adk – Adenylate kinase, Akkermansia muciniphila

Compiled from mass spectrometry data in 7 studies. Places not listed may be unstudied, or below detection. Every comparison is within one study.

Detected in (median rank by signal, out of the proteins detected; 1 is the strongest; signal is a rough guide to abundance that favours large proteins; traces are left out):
• cultured cells	rank 330 of 1300 (5 studies, 170 to 510)
• feces (Mus musculus with Bacteroides caecimuris with Akkermansia muciniphila)	rank 1900 of 3900 (1 study)

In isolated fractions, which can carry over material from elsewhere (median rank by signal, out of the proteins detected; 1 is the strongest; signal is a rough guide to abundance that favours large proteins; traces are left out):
• cultured cells, EV-free supernatant	rank 220 of 1000 (1 study)
• cultured cells, extracellular vesicles	rank 300 of 1200 (1 study)

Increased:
• added Akkermansia muciniphila vs Bacteroides caecimuris alone, in control mice [feces of gnotobiotic mice colonized with Bacteroides caecimuris]: quantified only in wild type, +Akkermansia (n=6)
• added Akkermansia muciniphila vs Bacteroides caecimuris alone, in Hsp60-deleted mice [feces of gnotobiotic mice colonized with Bacteroides caecimuris]: quantified only in Hsp60 deletion, +Akkermansia (n=6)

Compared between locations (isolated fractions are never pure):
• extracellular vesicles vs EV-free supernatant [secreted fractions of Akkermansia muciniphila culture medium]: 2.2× lower (n=3)